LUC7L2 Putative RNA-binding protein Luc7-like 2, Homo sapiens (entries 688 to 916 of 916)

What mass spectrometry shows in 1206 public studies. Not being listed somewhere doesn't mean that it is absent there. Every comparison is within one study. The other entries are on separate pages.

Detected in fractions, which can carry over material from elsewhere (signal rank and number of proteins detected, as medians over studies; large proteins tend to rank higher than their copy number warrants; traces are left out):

- SEM cells, cell surface [#440 of 2400 (1 study)]
- BEAS-2B cells, nucleus [#570 of 3600 (1 study)]
- K562 cells, NP-40-soluble fraction [#700 of 5400 (1 study)]
- HEK293 cells, soluble fraction [#630 of 4300 (1 study)]
- brain microvessels, microvessels [#390 of 1600 (1 study)]
- iPSC-derived astrocytes, extracellular vesicles (Homo sapiens with JC polyomavirus) [#600 of 3600 (1 study)]
- HEK293 cells, nucleus [#340 of 1200 (1 study)]
- brain, sarkosyl-insoluble fraction [#500 of 2500 (1 study)]
- vascular smooth muscle cells, extracellular vesicles [#630 of 3900 (1 study)]
- K562 cells, mitochondria insoluble fraction [#530 of 2700 (1 study)]
- RPE1 cells, chromatin [#710 of 4600 (1 study)]
- LAPC-4 cells, extracellular vesicles [#790 of 5600 (1 study)]
- REH cells, cell surface [#510 of 2300 (1 study)]
- frontal cortex, sarkosyl-insoluble fraction [#500 of 2100 (1 study)]
- Huh7 cells, nucleus [#710 of 4200 (1 study)]
- HCT116 cells, nucleus [#610 of 3100 (4 studies, 530 to 880)]
- SiHa cells, cytoplasm [#510 of 2200 (1 study)]
- kidney organoids, cellular fraction [#720 of 4100 (1 study)]
- HEK293T cells, microsomes [#900 of 6400 (1 study)]
- plasma cells, cell surface [#670 of 3500 (1 study)]
- engineered vascular tissue, soluble extract [#1100 of 8100 (1 study)]
- MEG-01 cells, secretome [#570 of 2300 (1 study)]
- HBEC34-KT cells, culture medium [#850 of 5000 (1 study)]
- RS4;11 cells, cell surface [#620 of 2600 (1 study)]
- pancreatic cancer cell lines, culture medium [#770 of 4100 (1 study)]
- HEK293F cells, sucrose cushion pellet [#540 of 2000 (1 study)]
- U937 cells, culture medium [#560 of 2100 (1 study)]
- naive pluripotent stem cells, chromatin [#920 of 5600 (1 study)]
- HD-MB03 cells, nucleus [#570 of 2200 (1 study)]
- MIA PaCa-2 cells, culture medium [#630 of 2600 (2 studies, 570 to 680)]
- MOLM-14 cells, extracellular vesicles [#680 of 2800 (1 study)]
- NGP cells, plasma membrane [#950 of 5500 (1 study)]
- BEL-1 cells, cell surface [#620 of 2300 (1 study)]
- kidney organoids, extracellular matrix [#760 of 3500 (1 study)]
- colorectal cancer cell lines, culture medium [#840 of 4100 (1 study)]
- umbilical vein endothelial cells, mitochondria (Homo sapiens with Acinetobacter baumannii) [#680 of 2600 (1 study)]
- fetal cortex cerebroids, soluble ECM fraction [#720 of 2800 (1 study)]
- BEAS-2B cells, cytoplasm [#870 of 3800 (1 study)]
- neuroblastoma xenograft, plasma membrane [#940 of 4300 (1 study)]
- SH-SY5Y cells, plasma membrane [#980 of 4600 (1 study)]
- MM.1S cells, cell surface [#780 of 2900 (1 study)]
- U2OS cells, nucleus [#800 of 3100 (1 study)]
- AMO-1 cells, cell surface [#840 of 3300 (1 study)]
- lung cancer cell lines, culture medium [#940 of 4100 (1 study)]
- SK-BR-3 cells, membranes [#730 of 2500 (1 study)]
- HEK293T cells, lysosomes [#780 of 2700 (1 study)]
- EBV B lymphoblastoid cells, cell surface [#790 of 2700 (1 study)]
- fetal cortex cerebroids, cellular CHAPS-soluble fraction [#800 of 2700 (1 study)]
- BLaER1 cells, chromatin [#1100 of 4800 (1 study)]
- HCT116 cells, cytoplasm [#880 of 3200 (1 study)]
- virions (Zaire ebolavirus with Homo sapiens) [#910 of 3300 (1 study)]
- L363 cells, cell surface [#860 of 3000 (1 study)]
- Kelly cells, plasma membrane [#920 of 3400 (1 study)]
- 16HBE14o- cells, microvesicles [#990 of 3800 (1 study)]
- cancer-associated fibroblasts, culture medium [#1000 of 4100 (1 study)]
- HEK293 cells, chromatin [#1100 of 4500 (1 study)]
- cerebral cortex, microvessels [#1300 of 6100 (1 study)]
- iPSC-derived astrocytes, extracellular vesicles [#1100 of 3600 (1 study)]
- bronchial epithelial cells, mucus [#1200 of 4000 (1 study)]
- LS1034 cells, culture medium [#1600 of 5700 (1 study)]

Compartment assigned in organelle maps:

- nucleus [NCI-H1568 cells, NCI-H2009 cells, NCI-H727 cells, HEK293 cells, THP-1 cells, CFBE41o- cells]
- cytosol (UniProt gives nucleus and nucleoplasm) [iNeurons, A549 cells]

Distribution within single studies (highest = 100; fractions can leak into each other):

- HT-29 cells 100, RKO cells 70, induced pluripotent stem cells 58
- COR-L24 cells 100, TT cells 80, SU.86.86 cells 63, KYSE-270 cells 37
- 2102Ep cells 100, embryonic stem cells 65, foreskin fibroblasts 47
- SK-BR-3 cells membranes 100, PNT2 cells membranes 56, Caco-2 cells membranes 15
- HEK293T cells 100, Jurkat cells 91, SK-N-AS cells 67, CAL-33 cells 44
- stromal vascular fraction 100, white adipose tissue 35, adipocytes 35
- HEK293T cells 100, HCT116 cells 67, U2OS cells 46, RPE1 cells 40
- K562 cells 100, Jurkat cells 60, SK-MEL-2 cells 53, A431 cells 51, down to NCI-H2030 cells 35
- Panc 10.05 cells 100, HPAC cells 65, AsPC-1 cells 62, SW1990 cells 49, down to PANC-1 cells 40
- NCI-H23 cells culture medium 100, NCI-H1975 cells culture medium 48, NCI-H1437 cells culture medium 40
- GIN8 cells 100, GIN31 cells 77, GIN28 cells 51, astrocytes 39
- PANC-1 cells 100, PANC-1 and stellate cell co-culture 79, pancreatic stellate cells 4
- KURAMOCHI cells 100, OVSAHO cells 86, IGROV1 cells 81, CaOV3 cells 69, down to SK-OV-3 cells 37
- K562 cells 100, MOLM-16 cells 74, NOMO-1 cells 46
- fractions of HEK293T cells: whole 100, microsomes 63, REEP5-positive ER membrane vesicles 24
- fractions of MDA-MB-231 cells: small extracellular vesicles 100, large extracellular vesicles 63, motile vesicles 22, blebbisomes 19

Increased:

- 22Rv1 prostate cancer cells vs benign RWPE-1 cells, both in MEM, in human 22Rv1 prostate cancer cells vs human RWPE-1 benign prostate epithelial cells: 2.2-fold (n=3)
- SARS-CoV-2 infection vs mock, in primary human brain astrocytes cultured from healthy cortical tissue: 1.3-fold (n=3)
- HIV-1 and SARS-CoV-2 co-infection vs mock, in primary human brain astrocytes cultured from healthy cortical tissue: 1.5-fold (n=3)
- triple-negative breast tumor vs matched adjacent non-tumor tissue, in surgically resected breast tissue from patients with triple-negative breast cancer: 1.5-fold (n=9)
- SARS-CoV-2 infection (24 h) vs mock, in human Calu-3 cells: 1.3-fold (n=3)
- invasive carcinoma vs FOXJ1-negative epithelium, in laser-microdissected epithelial cells from human fallopian tube lesions and high-grade serous carcinoma: 1.5-fold (n=6)
- V8 protease (24 h) vs vehicle control, in culture medium of human HaCaT keratinocytes: 2.3-fold (n=5)
- day 6 vs day 0 of neuronal differentiation, in H9 human embryonic stem cells differentiating into induced neurons by NGN2 induction: 1.5-fold (n=2)
- day 10 vs day 0 of neuronal differentiation, in H9 human embryonic stem cells differentiating into induced neurons by NGN2 induction: 1.4-fold (n=2)
- day 12 vs day 0 of neuronal differentiation, in H9 human embryonic stem cells differentiating into induced neurons by NGN2 induction: 1.5-fold (n=2)
- JC polyomavirus infection (day 14) vs mock infection, in small extracellular vesicles from the supernatant of human iPSC-derived astrocytes: 2.9-fold (n=4)
- JC polyomavirus infection (day 21) vs mock infection, in small extracellular vesicles from the supernatant of human iPSC-derived astrocytes: 9.2-fold (n=4)
- JC polyomavirus infection (day 28) vs mock infection, in small extracellular vesicles from the supernatant of human iPSC-derived astrocytes: 15-fold (n=4)
- day 1 vs day 0 of doxycycline-induced NGN3 differentiation, in human NGN3-inducible iPSC-derived neurons (NGN3m line) differentiated in culture: 1.6-fold (n=3)
- day 3 vs day 0 of doxycycline-induced NGN3 differentiation, in human NGN3-inducible iPSC-derived neurons (NGN3m line) differentiated in culture: 1.9-fold (n=3)
- hepatocellular carcinoma tumor vs adjacent non-tumor tissue, in liver tissue from patients with hepatocellular carcinoma: 2.1-fold (n=124)
- LNCaP prostate cancer cells vs benign RWPE-1 cells, both in MEM, in human LNCaP prostate cancer cells vs human RWPE-1 benign prostate epithelial cells: 1.5-fold (n=3)
- co-culture with neural progenitor cells vs spheroids alone, in human MCF-7 breast cancer cells FACS-sorted from 3D spheroids: 2.3-fold (n=4)
- 100 nM crenolanib vs DMSO control, in extracellular vesicles secreted by human MOLM-14 acute myeloid leukemia cells: 1.5-fold (n=3)
- 10 nM crenolanib plus 50 nM HPI-1 vs DMSO control, in extracellular vesicles secreted by human MOLM-14 acute myeloid leukemia cells: 1.5-fold (n=3)
- day 21 neural stem cells vs day 0 iPSCs, in 3D neural stem cell spheroids derived from human SBAD2 iPSCs by neural induction vs human SBAD2 induced pluripotent stem cells: 1.8-fold (n=5)
- long-term zinc treatment vs untreated, in human PC-3 prostate cancer cells: 1.7-fold (n=3)
- hypospermatogenesis vs obstructive azoospermia with normal spermatogenesis, in formalin-fixed paraffin-embedded testis biopsies from men with azoospermia: 2.9-fold (n=9)
- Sertoli cell only syndrome vs obstructive azoospermia with normal spermatogenesis, in formalin-fixed paraffin-embedded testis biopsies from men with azoospermia: 4.4-fold (n=9)

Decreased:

- actinomycin D + nutlin-3a vs untreated, in human A549 lung carcinoma cells (lysate): 1.7-fold (n=3)
- triciribine (6 h) vs DMSO (6 h), in human ALL-SIL T-cell acute lymphoblastic leukemia cells: 1.3-fold (n=4)
- EBV infection (14 days) vs uninfected, in primary B cells isolated from human peripheral blood and cultured: 1.3-fold (n=3)
- differentiated cells vs stem cells, in differentiated epithelial cells of human colon organoids grown in vitro vs stem cells of human colon organoids grown in vitro: 1.5-fold (n=3)
- STM METTL3 inhibitor vs DMSO, in cultured human cells: 1.4-fold (n=4)
- 120 days of differentiation vs undifferentiated stem cells, in human neocortex-derived neuroepithelial stem cell cultures: 1.6-fold (n=2)
- Httex1 72Q-GFP vs GFP alone, in urea-soluble insoluble fraction of human HEK293 cells transfected with huntingtin exon 1 constructs: 2-fold (n=3)
- POMGNT1 knockout vs wild type, in human HEK293T cells: 2.4-fold (n=5)
- LYSET knockout vs wild type, in lysosomes purified from human HEK293T cells: 3.5-fold (n=3)
- day 12 of HC3X differentiation vs day 0 undifferentiated, in human induced pluripotent stem cells undergoing hepatogenic differentiation: 1.7-fold (n=4)
- day 20 of HC3X differentiation vs day 0 undifferentiated, in human induced pluripotent stem cells undergoing hepatogenic differentiation: 1.8-fold (n=4)
- venetoclax-azacitidine resistant subline vs parental, in human HL-60 acute myeloid leukemia cells: 2-fold (n=4)
- narciclasine (24 h) vs DMSO, in human HMC3 microglial cells: 1.8-fold (n=3)
- Torin2 (24 h) vs DMSO, in human HMC3 microglial cells: 2.7-fold (n=3)
- LYN knockout vs wild type, in secreted proteins in serum-free conditioned medium of human HS-5 bone marrow stromal cells: quantified only in LYN WT (n=3)
- ATG12 knockout vs wild type, in day-12 induced neurons derived from human H9 embryonic stem cells: 1.5-fold (n=3)
- day 40 neurons vs undifferentiated iPSCs, in human iPSC-derived NGN2-induced glial-free excitatory neurons (igNeurons) differentiated from iPSCs: 2.6-fold (n=3)
- iPSC 201B7 vs parental dermal fibroblasts, in human induced pluripotent stem cells 201B7 vs human dermal fibroblasts HDF1388 in culture: 4.4-fold (n=3)
- day 60 vs day 5 of maturation, cTnC D65A mutant, in human iPSC-derived cardiomyocytes: 3.8-fold (n=3)
- day 5 vs day 3 of doxycycline-induced NGN3 differentiation, in human NGN3-inducible iPSC-derived neurons (NGN3m line) differentiated in culture: 1.8-fold (n=3)
- day 11 of differentiation vs day 0 iPSCs, in human Ff-I01 iPSCs differentiated into hepatocyte-like cells in 2D culture: 1.4-fold (n=3)
- day 13 of differentiation vs day 0 iPSCs, in human Ff-I01 iPSCs differentiated into hepatocyte-like cells in 2D culture: 2.1-fold (n=3)
- day 17 of differentiation vs day 0 iPSCs, in human Ff-I01 iPSCs differentiated into hepatocyte-like cells in 2D culture: 3.5-fold (n=2)
- day 21 of differentiation vs day 0 iPSCs, in human Ff-I01 iPSCs differentiated into hepatocyte-like cells in 2D culture: 2.5-fold (n=3)
- ATP6V1E1 knockdown vs non-targeting control, in lysosomes isolated by Lyso-IP from human K562 CRISPRi cells (total lysosomal extract): 2.3-fold (n=3)
- hepatocellular carcinoma vs intrahepatic cholangiocarcinoma on normal liver, in fresh-frozen tumour tissue from patients with liver or bile duct cancers: 2.5-fold (n=6)
- day 15 of differentiation vs day 0, wild type, in human LUHMES cells differentiated towards neurons in culture: 1.5-fold (n=3)
- palbociclib (7 days) vs DMSO, in serum-containing medium, in human MDA-MB-231 breast cancer cells: 1.6-fold (n=2)
- palbociclib (7 days) vs DMSO, serum-free medium for the last 24 h, in human MDA-MB-231 breast cancer cells: 1.4-fold (n=3)
- palbociclib (7 days) vs DMSO, in serum-free culture medium of human MDA-MB-231 breast cancer cells: 1.4-fold (n=3)
- formalin-fixed paraffin-embedded vs fresh frozen preservation, in WHO grade I meningioma tumour tissue from patients: 1.7-fold (n=8)
- day 8 vs day 0 of neuronal induction, 2D culture, in human ReNcell neural stem cells differentiated into neurons: 1.7-fold (n=2)
- day 18 vs day 0 of neuronal induction, 2D culture, in human ReNcell neural stem cells differentiated into neurons: 2-fold (n=2)
- heterozygous USP7 knockout vs wild type, differentiated, in human SH-SY5Y neuroblastoma cells: 1.5-fold (n=3)
- retinoic acid in 10% FBS for 6 days vs undifferentiated, in human SH-SY5Y neuroblastoma cells: 2-fold (n=3)
- retinoic acid then retinoic acid plus TPA in 10% FBS for 6 days vs undifferentiated, in human SH-SY5Y neuroblastoma cells: 1.6-fold (n=3)
- postoperative leakage vs no leakage, day 3 after surgery, in postoperative abdominal drain fluid from patients after pancreatic surgery: 1.6-fold (n=14)
- H2O2 (20 min) vs untreated, in chromatin fraction of human U2OS cells: 2-fold (n=4)
- H2O2 (60 min) vs untreated, in chromatin fraction of human U2OS cells: 1.7-fold (n=4)
- aging vs control, in human WI-38 fibroblast cells: 2.1-fold

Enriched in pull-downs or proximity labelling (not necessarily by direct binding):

- 45S rRNA FISH+ labeling vs control, in streptavidin pull-downs of biotinylated proteins from fixed human cultured cells: 2.5-fold (n=3)
- XIST RNA FISH+ labeling vs control, in streptavidin pull-downs of biotinylated proteins from fixed human cultured cells: 2.1-fold (n=3)
- METTL3-BirA* (C-terminal) pull-down vs BirA* alone, in streptavidin BioID pull-downs from human HEK293 T-REx Flp-In cells: 2-fold (n=4)
- ADAR1 p110 wild-type bait vs GFP control bait, no interferon, in tagged-bait pull-downs from human Flp-In T-REx 293 cells: 18-fold (n=3)
- ADAR1 p150 wild-type bait vs GFP control bait, no interferon, in tagged-bait pull-downs from human Flp-In T-REx 293 cells: 7.5-fold (n=2)
- ADAR1 p110 wild-type bait vs GFP control bait, interferon treated, in tagged-bait pull-downs from human Flp-In T-REx 293 cells: 15-fold (n=3)
- ADAR1 p150 wild-type bait vs GFP control bait, interferon treated, in tagged-bait pull-downs from human Flp-In T-REx 293 cells: 7.4-fold (n=3)
- ARID1A antibody pull-down vs IgG control, in anti-ARID1A co-immunoprecipitations from human HBLAK urothelial cells: 4.3-fold (n=3)
- DDX5 IP vs IgG IP, mock-infected, in anti-DDX5 immunoprecipitates from human HCT116 cells: quantified only in Mock DDX5 (n=2)
- DDX5 IP vs IgG IP, SINV-infected, in anti-DDX5 immunoprecipitates from human HCT116 cells: 9.5-fold (n=3)
- full-length RNPS1-TurboID vs NLS-TurboID control, in streptavidin pull-downs of biotinylated proteins from human HEK293 Flp-In T-REx cells expressing FLAG-TurboID constructs: 4.5-fold (n=4)
- full-length RNPS1-UltraID vs NLS-UltraID control, in streptavidin pull-downs of biotinylated proteins from human HEK293 Flp-In T-REx cells expressing Myc-UltraID constructs: 23-fold (n=4)
- AMP-Rlig1 pull-down vs bead control, unstressed cells, in pull-downs with recombinant AMP-Rlig1 from lysates of human HEK293 Rlig1-knockout cells vs pull-downs with beads alone from lysates of human HEK293 Rlig1-knockout cells: 6-fold (n=3)
- K57A-Rlig1 pull-down vs bead control, unstressed cells, in pull-downs with recombinant K57A-Rlig1 from lysates of human HEK293 Rlig1-knockout cells vs pull-downs with beads alone from lysates of human HEK293 Rlig1-knockout cells: 3.9-fold (n=3)
- AMP-Rlig1 pull-down vs bead control, menadione-treated cells, in pull-downs with recombinant AMP-Rlig1 from lysates of human HEK293 Rlig1-knockout cells vs pull-downs with beads alone from lysates of human HEK293 Rlig1-knockout cells: 8.6-fold (n=3)
- K57A-Rlig1 pull-down vs bead control, menadione-treated cells, in pull-downs with recombinant K57A-Rlig1 from lysates of human HEK293 Rlig1-knockout cells vs pull-downs with beads alone from lysates of human HEK293 Rlig1-knockout cells: 5-fold (n=3)
- FLAG-SCRIB pull-down vs control pull-down, in anti-FLAG pull-downs from human HEK293T cells: 4.9-fold (n=9)
- wild-type eGFP-FUS co-IP vs FLAG-eGFP control co-IP, in anti-GFP co-IPs from human HEK293T cells expressing eGFP-tagged proteins: 4.2-fold (n=3)
- StrepII-GIGYF2 pull-down vs mock transfection beads, in StrepII pull-downs from human HEK293T cells: 4.1-fold (n=3)
- StrepII-GIGYF2 pull-down with RNase A vs mock transfection beads, in StrepII pull-downs from human HEK293T cells: 14-fold (n=3)
- StrepII-GIGYF2 pull-down from spliceostatin A-treated cells vs mock transfection beads, in StrepII pull-downs from human HEK293T cells: 3.6-fold (n=3)
- ZBTB11-GFP pull-down vs GFP alone, in anti-GFP chromatin pull-downs from human HEK293T cells with doxycycline-induced GFP-tagged protein: quantified only in ZBTB11-GFP (n=2)
- ZBTB7A-GFP pull-down vs GFP alone, in anti-GFP chromatin pull-downs from human HEK293T cells with doxycycline-induced GFP-tagged protein: quantified only in ZBTB7A-GFP (n=2)
- lysosomal APEX2 (LAMP1) vs cytosolic APEX2 (NES), in streptavidin pull-downs of APEX2-biotinylated proteins from human HEK293T cells: 4.2-fold (n=3)
- SRRM2-mVenus pull-down vs mVenus alone, in anti-GFP pull-downs from human HEK293T cells: 6-fold (n=3)
- SRRM2 S1444P-mVenus pull-down vs mVenus alone, in anti-GFP pull-downs from human HEK293T cells: 3.2-fold (n=3)
- FLAG-Tau V337M pull-down vs no-tag control, in anti-FLAG pull-downs from human iPSC-derived neurons: 2.4-fold (n=8)
- FLAG-Tau P301L pull-down vs no-tag control, in anti-FLAG pull-downs from human iPSC-derived neurons: 2.3-fold (n=5)
- anti-ER pull-down vs rabbit IgG, both DMSO-treated, in RIME pull-downs from human MCF7 cells: 3-fold (n=4)
- SRSF7-GFP pull-down vs GFP alone, both with DMSO-free untreated cells, in anti-GFP pull-downs from human MDA-MB-231 cells expressing SRSF7-GFP vs anti-GFP pull-downs from human MDA-MB-231 cells expressing GFP: 5.2-fold (n=4)
- NDP52 IP vs control IP, both irradiated, in human Group 3 medulloblastoma cells: 2-fold (n=3)
- anti-PCGF6 pull-down vs rabbit IgG, DMSO-treated cells, in RIME pull-downs from human OCI-Ly7 lymphoma cells: 2.2-fold (n=4)
- nuclear HSL immunoprecipitation vs IgG control, in nuclear anti-HSL immunoprecipitates from human preadipocytes vs nuclear anti-IgG immunoprecipitates from human preadipocytes: quantified only in HSL IP (n=3)
- miniTurbo-mCherry-p62 proximity labelling vs mCherry-p62 without miniTurbo, in streptavidin pull-downs of biotinylated proteins from human RPE1 cells stably expressing mCherry-p62: 2.8-fold (n=4)
- poly(I:C) vs poly(C), in nucleic acid affinity pull-downs from lysates of human THP-1 cells: 4.2-fold (n=4)
- double-stranded ISD vs single-stranded ISD DNA, in nucleic acid affinity pull-downs from lysates of human THP-1 cells: 6-fold (n=3)
- RNA:ISD hybrid vs single-stranded ISD DNA, in nucleic acid affinity pull-downs from lysates of human THP-1 cells: 4-fold (n=3)
- CDK11 pull-down vs rabbit IgG, DMSO-treated cells, in pull-downs from nuclear and chromatin lysates of human THP-1 cells: 4.7-fold (n=3)
- CDK11 pull-down vs rabbit IgG, OTS964-treated cells, in pull-downs from nuclear and chromatin lysates of human THP-1 cells: 2.7-fold (n=3)
- ARID1A antibody pull-down vs IgG control, in anti-ARID1A co-immunoprecipitations from human UROtsa urothelial cells: 3.1-fold (n=3)

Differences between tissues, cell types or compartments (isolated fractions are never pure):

- embryonal carcinoma cells vs foreskin fibroblasts, in Homo sapiens: 2.3-fold higher (n=3)
- late vs early endosomes, infected without amphotericin B, in Homo sapiens A549 cells: 1.8-fold lower (n=3)
- primary adipocytes vs stromal vascular fraction, in Homo sapiens: 2.9-fold lower (n=7)
- immune-enriched vs tumor-enriched cellular neighborhood, in archival FFPE triple-negative breast cancer tissue, laser-microdissected cellular neighborhoods: 2-fold lower (n=4)
- epithelium overlying fibroblastic foci vs IPF alveoli, in laser-capture microdissected formalin-fixed lung tissue from humans: 2.1-fold higher (n=11)
- fibroblastic foci vs IPF alveoli, in laser-capture microdissected formalin-fixed lung tissue from humans: 1.6-fold higher (n=12)
- nuclear vs cytoplasmic fraction, mock-infected, in Homo sapiens foreskin fibroblasts: 2.1-fold lower (n=3)
- nuclear fraction vs cytoplasmic fraction, in Homo sapiens HEK293F cells: 4.2-fold higher (n=4)
- microsomes vs cell lysate, in human HEK293T cells expressing cleavable epitope-tagged REEP5: 1.5-fold lower (n=3)
- HT-29 cells vs iPSCs, in Homo sapiens: 1.7-fold higher (n=3)
- Huh-7 Lunet hepatoma cells vs HEK293 cells, in Homo sapiens: 2-fold lower (n=4)
- neurites vs somata, wild-type ZNF804A, in Homo sapiens iPSC-derived cortical neurons: 2.1-fold lower (n=5)
- KURAMOCHI vs NIHOVCAR3 cells, in Homo sapiens: 2-fold higher (n=6)
- CD44-negative GLAST-negative oligodendrocyte-like cells vs CD44-positive GLAST-positive astrocyte-like cells, in sorted cells of the IDH1-mutant astrocytoma-derived line LGG275 after growth factor withdrawal: 2.2-fold higher (n=3)
- MoVes vs small EVs, in extracellular vesicles from human MDA-MB-231 breast cancer cells: 4.5-fold lower (n=3)
- monocytes vs CD8+ T cells, in Homo sapiens: 1.6-fold lower (n=4)
- extracellular vesicle fraction vs soluble factor fraction, in serum-free conditioned medium of human MRC5 lung fibroblasts: 3.8-fold higher (n=5)
- SCC-25 cells vs HSC-6 cells, in Homo sapiens: 2.6-fold higher (n=3)
- skull vs pelvis, in Homo sapiens: 1.5-fold lower (n=15)
- small extracellular vesicles vs cell lysate, in human SW480 colorectal cancer cells: quantified only in SW480 lysate (n=3)
- small membrane-bound remnants vs cell lysate, in human SW480 colorectal cancer cells: 5.2-fold lower (n=3)
- whole adipose tissue vs stromal vascular fraction, in Homo sapiens: 2.8-fold lower (n=7)

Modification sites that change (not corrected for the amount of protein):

- S18 phosphorylation (Q9Y383): 10% serum (10 min) vs untreated, in human DLD-1 cells: 1.5-fold higher (n=4)
- S18 phosphorylation (Q9Y383): 10% serum (10 min) vs untreated, in human HaCaT cells: 4-fold higher (n=4)
- S18 phosphorylation (Q9Y383): Salmonella infection for 2 h vs 30 min, in human HCT116 cells: 1.5-fold higher (n=3)
- S18 phosphorylation (Q9Y383): 10% serum (10 min) vs untreated, in human MIA PaCa-2 cells: 2.4-fold higher (n=4)
- S18 phosphorylation (Q9Y383): 10% serum (10 min) vs untreated, in human ML-1 cells: 3.4-fold higher (n=4)
- S18 phosphorylation (Q9Y383): vvDD-IL2 vaccinia virus infection vs mock, in human PANC-1 pancreatic carcinoma cells: 1.9-fold higher (n=4)
- S18 phosphorylation (Q9Y383): USP7 inhibitor (4 h) vs untreated, in human retinal pigment epithelial cells: 1.6-fold higher (n=2)
- S18 phosphorylation (Q9Y383): okadaic acid vs untreated, in human retinal pigment epithelial cells: 2.9-fold higher (n=3)
- S18 phosphorylation (Q9Y383): 2 µM rosiglitazone vs solvent control, in differentiated human SGBS adipocytes at day 12: quantified only in rosiglitazone (n=4)
- S18 phosphorylation (Q9Y383): differentiated adipocytes (solvent) vs preadipocytes, in differentiated human SGBS adipocytes at day 12 vs human SGBS preadipocytes: quantified only in preadipocytes (n=4)
- S18 phosphorylation (Q9Y383): 4 days vs 0 min of differentiation, in human pluripotent stem cells differentiating into cerebral organoids: 1.6-fold higher (n=4)
- S18 phosphorylation (Q9Y383): 8 days vs 0 min of differentiation, in human pluripotent stem cells differentiating into cerebral organoids: 2-fold higher (n=4)
- S347 phosphorylation (Q9Y383): activation for 18 h vs unstimulated, in human Jurkat T cells: 2.2-fold higher (n=3)
- S347 phosphorylation (Q9Y383): LB-100 (4 µM, 12 h) vs untreated, in human SW-480 colorectal adenocarcinoma cells: 1.6-fold higher (n=4)
- S354 phosphorylation (Q9Y383): 10% serum (10 min) vs untreated, in human DLD-1 cells: 10-fold lower (n=4)
- S354 phosphorylation (Q9Y383): MRTX1257 (24 h) vs DMSO, in human MIA PaCa-2 pancreatic cancer cells: 1.5-fold lower (n=4)
- S354 phosphorylation (Q9Y383): DYRK1B-SFB overexpression (doxycycline, 36 h) vs DYRK1B control line, in human RPE1 epithelial cells: 2.1-fold lower (n=2)
- S378 phosphorylation (Q9Y383): activation for 6 h vs unstimulated, in human Jurkat T cells: 1.9-fold lower (n=3)
- S383 phosphorylation (Q9Y383): activation for 6 h vs unstimulated, in human Jurkat T cells: 1.8-fold lower (n=3)
- S383 phosphorylation (Q9Y383): cisplatin for 24 h vs untreated, V5-CT45 cells, in human OVCAR5 ovarian cancer cells: 2.6-fold higher (n=4)
- S384 phosphorylation (Q9Y383): CT45 siRNA vs control siRNA, carboplatin, in human 59M ovarian cancer cells: 2.5-fold lower (n=4)
- S384 phosphorylation (Q9Y383): 10% serum (10 min) vs untreated, in human HaCaT cells: 25-fold lower (n=4)
- S384 phosphorylation (Q9Y383): activation for 6 h vs unstimulated, in human Jurkat T cells: 1.6-fold lower (n=3)
- S384 phosphorylation (Q9Y383): cisplatin for 24 h vs untreated, V5-CT45 cells, in human OVCAR5 ovarian cancer cells: 4.7-fold higher (n=4)
- S384 phosphorylation (Q9Y383): 8 days vs 0 min of differentiation, in human pluripotent stem cells differentiating into cerebral organoids: 1.4-fold higher (n=4)